## rplK – Large ribosomal subunit protein uL11 in Pseudomonas putida

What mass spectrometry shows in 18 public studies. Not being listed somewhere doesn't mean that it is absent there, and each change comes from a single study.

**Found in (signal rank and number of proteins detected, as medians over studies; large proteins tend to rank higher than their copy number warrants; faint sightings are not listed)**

- cultured cells [no. 99 of 2000 (17 studies, middle half 71 to 120)]

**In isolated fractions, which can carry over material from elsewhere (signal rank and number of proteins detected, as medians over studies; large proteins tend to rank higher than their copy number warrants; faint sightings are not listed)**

- cultured cells, membranes [no. 99 of 2400 (1 study)]

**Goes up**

- p-coumarate added to D-alanine and L-malate vs D-alanine and L-malate alone — engineered Pseudomonas putida KT2440 strain grown in M9 minimal medium — 1.5× (n=3)

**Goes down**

- 2-aminoethylphosphonate as sole phosphorus source vs low phosphate — membrane-enriched fraction of cultured Pseudomonas putida BIRD-1 ΔaepXVW mutant cells — 1.9× (n=3)
- CRISPRi of PP_0813, PP_0815, PP_1317 vs control strain — Pseudomonas putida KT2440 isoprenol-producing CRISPRi strains — 1.8× (n=3)
- CRISPRi PP_0368+PP_0751+PP_0812+PP_0815 vs control strain — Pseudomonas putida KT2440 CRISPRi strains engineered for isoprenol production — 1.6× (n=3)
- CRISPRi PP_0368+PP_0751+PP_0812 vs control strain — Pseudomonas putida KT2440 CRISPRi strains engineered for isoprenol production — 1.5× (n=3)
- CRISPRi PP_0368+PP_0812+PP_0813+PP_0815 vs control strain — Pseudomonas putida KT2440 CRISPRi strains engineered for isoprenol production — 1.6× (n=3)
- CRISPRi PP_0368+PP_0812+PP_0815+PP_2136 vs control strain — Pseudomonas putida KT2440 CRISPRi strains engineered for isoprenol production — 1.6× (n=3); this study has 2 more such comparisons